# Liver proteome of farmed Chinook salmon (Oncorhynchus tshawytscha) reared in sea water (rows 1–315 of 3467)

Liver was sampled from individual farmed Chinook salmon grown in saline water and digested for label-free data-independent acquisition proteomics. The fish had been classed as feed-efficient or feed-inefficient by growth relative to feed intake, and both groups are pooled here to describe what the salmon liver contains. Proteins were identified against the Chinook salmon reference protein set, so many names carry a '-like' suffix inherited from automated annotation.

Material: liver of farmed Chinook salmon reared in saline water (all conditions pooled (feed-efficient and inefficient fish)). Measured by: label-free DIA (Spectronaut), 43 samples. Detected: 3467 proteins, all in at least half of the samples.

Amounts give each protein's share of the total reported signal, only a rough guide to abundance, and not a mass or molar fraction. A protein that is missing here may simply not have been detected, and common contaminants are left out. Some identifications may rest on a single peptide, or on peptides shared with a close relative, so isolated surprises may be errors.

Id,Protein,Abundance (ppm)
XP_024241132.1,"fatty acid-binding protein 10-A, liver basic-like",47000
XP_024268736.1,"fatty acid-binding protein 10-A, liver basic",39000
XP_024297455.1,glyceraldehyde-3-phosphate dehydrogenase-like,24000
XP_024252462.1,catalase-like,20000
XP_024292232.1,late histone H2B.L4-like,16000
XP_024284866.1,fructose-bisphosphate aldolase B-like,15000
XP_024251013.1,"fatty acid-binding protein, heart-like",14000
XP_024252041.1,histone H4-like,12000
XP_024270265.1,cytosolic 10-formyltetrahydrofolate dehydrogenase-like,12000
XP_024274459.1,glyceraldehyde-3-phosphate dehydrogenase,11000
XP_024262615.1,endoplasmin-like,10000
XP_024252404.1,"malate dehydrogenase, cytoplasmic-like isoform X1",9900
XP_024251806.1,"elongation factor 1-alpha, oocyte form-like",9700
XP_024256910.1,"fatty acid-binding protein, liver-type-like",9400
XP_024273882.1,"ATP synthase subunit alpha, mitochondrial-like",9200
XP_024263552.1,4-hydroxyphenylpyruvate dioxygenase-like,8900
XP_024274043.1,histone H2A.V,8600
XP_024295404.1,glycine N-methyltransferase,8400
XP_024288996.1,hemoglobin subunit beta-1,8400
XP_024262404.1,isocitrate dehydrogenase,7500
XP_024228884.1,L-lactate dehydrogenase B chain-like,7200
XP_024251212.1,"fatty acid-binding protein, liver-like",6000
XP_024256837.1,uricase-like,5800
XP_024253811.1,"pyruvate carboxylase, mitochondrial-like",5500
XP_024246096.1,hemoglobin subunit alpha-4,5200
XP_024242158.1,nucleoside diphosphate kinase A-like,5000
XP_024243842.1,fatty acid synthase,4900
XP_024260626.1,serine--pyruvate aminotransferase-like,4800
XP_024257199.1,histone H3.3,4700
XP_024291118.1,retinol-binding protein 2,4700
XP_024253656.1,carbonyl reductase,4700
XP_024282103.1,adenosylhomocysteinase,4600
XP_024239573.1,"keratin, type II cytoskeletal 8-like",4500
XP_024264891.1,"actin, cytoplasmic 1",4100
XP_024239572.1,"keratin, type I cytoskeletal 18-like",4000
XP_024246089.1,hemoglobin subunit beta-like,4000
XP_024275520.1,heat shock protein HSP 90-beta-like isoform X1,4000
XP_024263045.1,4-hydroxyphenylpyruvate dioxygenase-like,4000
XP_024256954.1,endoplasmic reticulum chaperone BiP,4000
XP_024281873.1,formimidoyltransferase-cyclodeaminase-like,3800
XP_024272451.1,"glycogen phosphorylase, liver form-like",3800
XP_024245907.1,ATP-citrate synthase isoform X1,3800
XP_024276080.1,acetyl-CoA carboxylase 1-like,3700
XP_024248211.1,"homogentisate 1,2-dioxygenase",3700
XP_024298772.1,catalase-like,3600
XP_024271497.1,peroxisomal multifunctional enzyme type 2 isoform X1,3600
XP_024248234.1,protein disulfide-isomerase A4-like,3500
XP_024237811.1,betaine--homocysteine S-methyltransferase 1-like,3500
XP_024228554.1,phenylalanine-4-hydroxylase,3400
XP_024285468.1,S-adenosylmethionine synthase-like isoform X1,3400
XP_024288999.1,hemoglobin subunit alpha-4-like,3400
XP_024262092.1,"ATP synthase subunit beta, mitochondrial-like",3400
XP_024264353.1,fumarylacetoacetase-like,3300
XP_024249705.1,phosphoglycerate kinase,3300
XP_024262549.1,elongation factor 2-like,3100
XP_024255551.1,NADP-dependent malic enzyme-like isoform X1,3000
XP_024247627.1,glycogen debranching enzyme-like isoform X1,3000
XP_024262667.1,enolase isoform X1,3000
XP_024289001.1,hemoglobin subunit alpha-1,2900
XP_024298732.1,heat shock cognate 70 kDa protein-like,2900
XP_024298851.1,40S ribosomal protein S25-like,2800
XP_024293251.1,"C-1-tetrahydrofolate synthase, cytoplasmic",2700
XP_024285293.1,dihydropteridine reductase-like,2700
XP_024254372.1,fibrinogen gamma chain-like isoform X1,2600
XP_024236431.1,annexin A4-like,2600
XP_024234759.1,peptidyl-prolyl cis-trans isomerase B,2600
XP_024259971.1,sorbitol dehydrogenase-like isoform X1,2600
XP_024246100.1,hemoglobin subunit alpha-like,2600
XP_024256633.1,40S ribosomal protein S18,2600
XP_024241844.1,triosephosphate isomerase B-like,2600
XP_024301751.1,40S ribosomal protein S16,2500
XP_024260658.1,retinol dehydrogenase 7-like isoform X1,2500
XP_024270303.1,"fructose-1,6-bisphosphatase 1-like",2400
XP_024270315.1,intermediate filament protein ON3-like isoform X1,2400
XP_024256112.1,protein disulfide-isomerase A3,2400
XP_024255512.1,"6-phosphogluconate dehydrogenase, decarboxylating",2400
XP_024272477.1,protein disulfide-isomerase A3-like,2400
XP_024243836.1,L-xylulose reductase,2400
XP_024282920.1,"delta-1-pyrroline-5-carboxylate dehydrogenase, mitochondrial-like",2400
XP_024264691.1,transaldolase,2300
XP_024280862.1,ubiquitin-40S ribosomal protein S27a,2300
XP_024256146.1,serine/threonine-protein kinase mTOR-like,2300
XP_024235970.1,60S ribosomal protein L4-B-like,2100
XP_024260950.1,calreticulin-like,2100
XP_024249469.1,40S ribosomal protein S3-like,2000
XP_024282377.1,GDH/6PGL endoplasmic bifunctional protein-like,2000
XP_024284806.1,guanine nucleotide-binding protein subunit beta-2-like 1,2000
XP_024272540.1,60S ribosomal protein L10,2000
XP_024274814.1,uncharacterized protein LOC112249249 isoform X1,2000
XP_024294265.1,60S ribosomal protein L6-like,1900
XP_024275432.1,protein disulfide-isomerase A6-like,1900
XP_024231923.1,tubulin alpha-1C chain isoform X2,1900
XP_024258959.1,40S ribosomal protein S9,1900
XP_024260420.1,phosphoethanolamine N-methyltransferase 3-like,1800
XP_024259236.1,"keratin, type II cytoskeletal 8-like",1800
XP_024292029.1,non-specific lipid-transfer protein,1700
XP_024292952.1,cell division cycle 5-like protein isoform X1,1700
XP_024296892.1,"fatty acid-binding protein, heart",1700
XP_024270509.1,nucleoside diphosphate kinase-like,1700
XP_024240223.1,40S ribosomal protein S10,1600
XP_024265107.1,serum albumin 2-like,1600
XP_024243563.1,"glutamate dehydrogenase, mitochondrial",1600
XP_024269185.1,40S ribosomal protein S7-like,1600
XP_024276993.1,calreticulin-like,1600
XP_024247839.1,glyceraldehyde-3-phosphate dehydrogenase isoform X1,1500
XP_024295972.1,40S ribosomal protein S15a,1500
XP_024291799.1,peroxiredoxin,1500
AAF03084.1,"transferrin, partial",1500
XP_024248032.1,"aldehyde dehydrogenase, mitochondrial-like",1500
XP_024266501.1,"transketolase-like, partial",1500
XP_024258942.1,60S ribosomal protein L18,1500
XP_024229565.1,ependymin-like isoform X1,1500
XP_024276563.1,ubiquitin-like protein FUBI,1500
XP_024248174.1,60S ribosomal protein L7,1500
XP_024240139.1,"serine hydroxymethyltransferase, mitochondrial",1400
XP_024293365.1,beta-enolase,1400
XP_024237537.1,peptidyl-prolyl cis-trans isomerase A-like,1400
XP_024256402.1,maleylacetoacetate isomerase-like isoform X2,1400
XP_024237378.1,60S ribosomal protein L12 isoform X1,1400
XP_024253590.1,ADP/ATP translocase 2-like,1400
XP_024290139.1,eukaryotic initiation factor 4A-I,1400
XP_024257848.1,60S ribosomal protein L27,1400
XP_024252327.1,peroxisomal acyl-coenzyme A oxidase 1-like isoform X1,1400
XP_024283671.1,retinol dehydrogenase 12-like,1300
XP_024259237.1,"keratin, type I cytoskeletal 18",1300
XP_024270990.1,acetoacetyl-CoA synthetase,1300
XP_024283122.1,urocanate hydratase,1300
XP_024228640.1,"ATP synthase subunit gamma, mitochondrial-like isoform X2",1300
XP_024277943.1,60S ribosomal protein L18a,1300
XP_024284941.1,tubulin beta-4B chain-like,1200
XP_024296057.1,"aspartate aminotransferase, mitochondrial-like",1200
XP_024240389.1,glycerol-3-phosphate dehydrogenase,1200
XP_024280471.1,core histone macro-H2A.2-like isoform X2,1200
XP_024284599.1,hypoxanthine-guanine phosphoribosyltransferase,1200
XP_024294018.1,"ATP synthase subunit alpha, mitochondrial-like",1200
XP_024259761.1,glutathione S-transferase A-like,1200
XP_024282756.1,dolichyl-diphosphooligosaccharide--protein glycosyltransferase subunit 1-like,1200
XP_024238943.1,glutathione S-transferase P-like,1200
XP_024247067.1,alanine aminotransferase 2-like isoform X2,1200
XP_024257802.1,5-oxoprolinase-like isoform X1,1200
XP_024230315.1,protein disulfide-isomerase A4,1200
XP_024299477.1,collagen alpha-1(VI) chain-like,1200
XP_024284517.1,60S ribosomal protein L26,1100
XP_024299602.1,3-hydroxybutyrate dehydrogenase type 2,1100
XP_024253820.1,cofilin-2-like,1100
XP_024273530.1,60S ribosomal protein L6-like,1100
XP_024262093.1,retinol dehydrogenase 7-like,1100
XP_024276142.1,non-specific lipid-transfer protein-like,1100
XP_024286854.1,"tricarboxylate transport protein, mitochondrial-like",1100
XP_024246358.1,tubulin beta-4B chain-like,1100
XP_024245765.1,cathepsin D-like,1100
XP_024240310.1,dolichyl-diphosphooligosaccharide--protein glycosyltransferase 48 kDa subunit,1100
XP_024237806.1,"dimethylglycine dehydrogenase, mitochondrial",1100
XP_024262425.1,"trifunctional enzyme subunit beta, mitochondrial",1100
XP_024234959.1,60S ribosomal protein L22,1100
XP_024269400.1,protein disulfide-isomerase-like,1100
XP_024234095.1,"acetyl-CoA acetyltransferase, cytosolic",1000
XP_024283399.1,60S acidic ribosomal protein P0,1000
XP_024278050.1,aldehyde dehydrogenase family 9 member A1-A-like,1000
XP_024280396.1,kynurenine 3-monooxygenase isoform X2,1000
XP_024244136.1,phenazine biosynthesis-like domain-containing protein,1000
XP_024300042.1,copine-3-like isoform X1,1000
XP_024259620.1,40S ribosomal protein S19,1000
XP_024237164.1,60S ribosomal protein L7a,1000
XP_024298578.1,very long-chain acyl-CoA synthetase-like,1000
XP_024264777.1,"collagen alpha-1(VI) chain-like, partial",990
XP_024248492.1,"phosphoenolpyruvate carboxykinase, cytosolic",990
XP_024286853.1,voltage-dependent anion-selective channel protein 2-like isoform X2,990
XP_024270113.1,complement C3,980
XP_024246099.1,hemoglobin subunit alpha-4-like,980
XP_024254122.1,microsomal triglyceride transfer protein-like,980
XP_024273440.1,cytochrome P450 2J2-like isoform X1,970
XP_024271250.1,clathrin heavy chain 1 isoform X1,970
XP_024245193.1,"ATP synthase subunit O, mitochondrial-like",960
XP_024234684.1,40S ribosomal protein S13,950
XP_024288543.1,"ferritin, middle subunit-like",950
XP_024239220.1,elongation factor 1-gamma-like,940
XP_024247576.1,epidermal retinol dehydrogenase 2-like isoform X1,940
XP_024252915.1,betaine--homocysteine S-methyltransferase 1,940
XP_024280391.1,"glutamate dehydrogenase 1, mitochondrial isoform X1",930
XP_024277502.1,phosphoribosylformylglycinamidine synthase,920
XP_024239672.1,40S ribosomal protein S23,920
XP_024240570.1,glucose-6-phosphate 1-dehydrogenase-like isoform X1,920
XP_024258832.1,60S ribosomal protein L31,920
XP_024250683.1,40S ribosomal protein S14,900
XP_024272998.1,histone H1-like,900
XP_024260605.1,hydroxysteroid dehydrogenase-like protein 2,890
XP_024229062.1,40S ribosomal protein S4,890
XP_024289790.1,60S ribosomal protein L38,890
XP_024234368.1,2-iminobutanoate/2-iminopropanoate deaminase-like,880
XP_024293503.1,60S ribosomal protein L13a,880
XP_024280055.1,adenosine kinase-like isoform X2,870
XP_024270826.1,complement C3-like,870
XP_024229434.1,cytoplasmic aconitate hydratase,870
XP_024290851.1,serine--pyruvate aminotransferase-like,860
XP_024264163.1,polyadenylate-binding protein 1,860
XP_024249681.1,"malate dehydrogenase, mitochondrial-like",860
XP_024244962.1,60S ribosomal protein L8,860
XP_024258284.1,40S ribosomal protein S6,850
XP_024291685.1,"5-beta-cholestane-3-alpha,7-alpha-diol 12-alpha-hydroxylase-like",840
XP_024278141.1,prohibitin-2-like,830
XP_024253988.1,superoxide dismutase,830
XP_024291782.1,aldehyde dehydrogenase family 9 member A1-B-like,830
XP_024272485.1,40S ribosomal protein S8-like,820
XP_024237310.1,alpha-aminoadipic semialdehyde dehydrogenase,820
XP_024290642.1,"glycogen phosphorylase, muscle form",820
XP_024266922.1,bifunctional purine biosynthesis protein PURH-like,820
XP_024229688.1,cytochrome P450 3A27-like,820
XP_024256962.1,vigilin-like,820
XP_024258722.1,mitochondrial uncoupling protein 2-like,820
XP_024297513.1,60S ribosomal protein L11,810
XP_024234941.1,peroxisomal bifunctional enzyme,810
XP_024257849.1,60S ribosomal protein L3,810
XP_024289202.1,"glutaryl-CoA dehydrogenase, mitochondrial-like",810
XP_024259932.1,60S ribosomal protein L23a,810
XP_024277730.1,60S ribosomal protein L36,800
XP_024240931.1,"cytochrome c oxidase subunit 4 isoform 2, mitochondrial-like",790
XP_024260425.1,phosphoethanolamine N-methyltransferase 3-like,790
XP_024234177.1,"methylmalonate-semialdehyde dehydrogenase [acylating], mitochondrial-like",790
XP_024270079.1,40S ribosomal protein S11,780
XP_024244092.1,glutathione S-transferase 3-like,780
XP_024263378.1,staphylococcal nuclease domain-containing protein 1-like,760
XP_024232163.1,"ATP synthase F(0) complex subunit B1, mitochondrial-like",760
XP_024247069.1,phosphotriesterase-related protein isoform X1,760
XP_024291679.1,ADP-ribosylation factor 1-like,750
XP_024264386.1,acyl-CoA-binding protein-like,750
XP_024246515.1,40S ribosomal protein S2,750
XP_024283035.1,glutathione S-transferase omega-1,740
XP_024274630.1,60S ribosomal protein L13-like,740
XP_024251811.1,adenylyl cyclase-associated protein 1-like,740
XP_024296402.1,glutathione S-transferase theta-1-like,740
XP_024240538.1,"ATP synthase subunit epsilon, mitochondrial",740
XP_024300325.1,flavin reductase (NADPH)-like,730
XP_024245281.1,acyl-CoA-binding protein-like,730
XP_024277969.1,proteasome subunit alpha type-7-like,720
XP_024233245.1,phenylalanine-4-hydroxylase-like,720
XP_024281422.1,UDP-glucose:glycoprotein glucosyltransferase 1 isoform X1,720
XP_024271668.1,40S ribosomal protein S24 isoform X1,710
XP_024261544.1,40S ribosomal protein S3a,700
XP_024268127.1,"glutamate dehydrogenase 1, mitochondrial-like",700
XP_024245583.1,tubulin alpha chain-like,700
XP_024298023.1,14-3-3 protein epsilon-like isoform X1,700
XP_024262036.1,"ferritin, middle subunit-like",700
XP_024279759.1,NADH-cytochrome b5 reductase 2-like,700
XP_024234676.1,60S ribosomal protein L27a,700
AAK70888.1,cytochrome c oxidase subunit II (mitochondrion),690
XP_024280909.1,"3-hydroxyanthranilate 3,4-dioxygenase",690
XP_024293876.1,"phosphoserine aminotransferase, partial",680
XP_024234534.1,3-oxo-5-beta-steroid 4-dehydrogenase,680
XP_024265772.1,"annexin A5-like, partial",680
XP_024246583.1,collagen alpha-2(VI) chain-like,680
XP_024245481.1,"60 kDa heat shock protein, mitochondrial-like",680
XP_024287800.1,heat shock cognate 70 kDa protein,670
XP_024266237.1,60S ribosomal protein L24,670
XP_024254201.1,succinate--CoA ligase,660
XP_024297092.1,60S ribosomal protein L15,660
XP_024252410.1,UTP--glucose-1-phosphate uridylyltransferase-like isoform X1,650
XP_024238872.1,alcohol dehydrogenase class-3,650
XP_024237591.1,transitional endoplasmic reticulum ATPase isoform X1,650
XP_024258474.1,ATP-dependent RNA helicase DDX39A-like,650
XP_024297527.1,adenylyl cyclase-associated protein 1-like,640
XP_024256396.1,"methylmalonate-semialdehyde dehydrogenase [acylating], mitochondrial-like isoform X1",640
XP_024278075.1,phosphoglucomutase-1-like isoform X1,630
XP_024285090.1,uncharacterized protein LOC112256230 isoform X1,630
XP_024279720.1,cytochrome P450 2F2-like,630
XP_024293842.1,60S ribosomal protein L4-B-like,630
XP_024292351.1,15-hydroxyprostaglandin dehydrogenase,630
XP_024289116.1,60S ribosomal protein L23,620
XP_024232850.1,"phytanoyl-CoA dioxygenase, peroxisomal",620
XP_024257299.1,ATP-citrate synthase-like isoform X2,620
XP_024294234.1,putative aminopeptidase W07G4.4,620
XP_024248695.1,cytochrome P450 2F3-like,620
XP_024231829.1,tubulin alpha-8 chain-like isoform X1,620
XP_024245353.1,selenium-binding protein 1,620
XP_024273057.1,glutathione S-transferase theta-1-like,620
XP_024229996.1,"phosphoenolpyruvate carboxykinase, cytosolic",620
XP_024258821.1,S-formylglutathione hydrolase-like isoform X1,610
XP_024287090.1,acetyl-CoA carboxylase 1 isoform X1,610
XP_024300533.1,alpha-actinin-4 isoform X1,610
XP_024251118.1,collagen alpha-2(I) chain-like,610
XP_024228541.1,probable imidazolonepropionase,600
XP_024286317.1,bifunctional epoxide hydrolase 2-like,590
XP_024271441.1,40S ribosomal protein S13-like,590
XP_024285867.1,"aspartate aminotransferase, cytoplasmic",580
XP_024291170.1,dihydropyrimidine dehydrogenase,580
XP_024271790.1,rab GDP dissociation inhibitor beta-like,580
XP_024278986.1,calreticulin-like,570
hsp70,Heat shock 70 kDa protein,570
XP_024288994.1,hemoglobin subunit beta,570
XP_024244167.1,epoxide hydrolase 1-like,570
XP_024246092.1,hemoglobin subunit beta-1-like,570
XP_024230178.1,60S ribosomal protein L21,570
XP_024236597.1,60S ribosomal protein L17-like,570
XP_024281907.1,aldehyde oxidase 1-like,560
XP_024263870.1,histamine N-methyltransferase-like,560
XP_024258858.1,N-acetylserotonin O-methyltransferase-like protein,560
XP_024247104.1,"5-beta-cholestane-3-alpha,7-alpha-diol 12-alpha-hydroxylase-like",560
XP_024287641.1,"malate dehydrogenase, mitochondrial-like",560
XP_024235194.1,"aspartate aminotransferase, mitochondrial-like",560
XP_024263402.1,tubulin alpha chain-like,550
XP_024283703.1,WD repeat-containing protein 1-like,550
XP_024234831.1,"ATP synthase subunit g, mitochondrial-like",550
XP_024263376.1,staphylococcal nuclease domain-containing protein 1-like,550
XP_024240001.1,tubulin beta chain-like isoform X1,550
XP_024235073.1,tyrosine aminotransferase-like,550
XP_024287615.1,phosphoglycerate kinase-like,550
XP_024254309.1,N-acyl-aromatic-L-amino acid amidohydrolase (carboxylate-forming) B-like,540
XP_024296337.1,40S ribosomal protein SA isoform X1,540
XP_024234783.1,proteasome subunit alpha type-4 isoform X1,540
XP_024282742.1,"elongation factor 1-alpha, somatic form-like",540
XP_024296187.1,"ferritin, heavy subunit-like",540
XP_024282173.1,cytochrome c oxidase subunit 6C-1-like,540
XP_024245039.1,inosine-uridine preferring nucleoside hydrolase-like,540
XP_024263778.1,plastin-2-like,530
XP_024290750.1,60S ribosomal protein L34,530

The most abundant proteins include the liver basic fatty acid-binding protein (FABP10), glycolytic and gluconeogenic enzymes such as aldolase B and GAPDH, and a set of one-carbon and methionine-cycle enzymes (glycine N-methyltransferase, betaine-homocysteine methyltransferase, adenosylhomocysteinase, S-adenosylmethionine synthase, 10-formyltetrahydrofolate dehydrogenase). Enzymes of tyrosine and phenylalanine breakdown (phenylalanine hydroxylase, 4-hydroxyphenylpyruvate dioxygenase, homogentisate dioxygenase), uricase and lipogenic enzymes such as fatty acid synthase and ATP-citrate synthase also rank highly, matching hepatic amino acid catabolism, purine degradation and lipid synthesis. Hemoglobin chains are prominent, reflecting blood retained in this well-perfused tissue.